CHLRE_05g240700v5 (SRCR domain-containing protein), Chlamydomonas reinhardtii [A0A2K3DT68]

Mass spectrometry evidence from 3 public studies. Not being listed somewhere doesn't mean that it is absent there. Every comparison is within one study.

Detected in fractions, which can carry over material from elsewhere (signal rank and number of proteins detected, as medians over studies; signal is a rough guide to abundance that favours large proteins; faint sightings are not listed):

culture medium  no. 130 of 450 (1 study)
cultured cells, cilia  no. 210 of 820 (1 study)
cultured cells, extracellular vesicles  no. 350 of 1400 (1 study)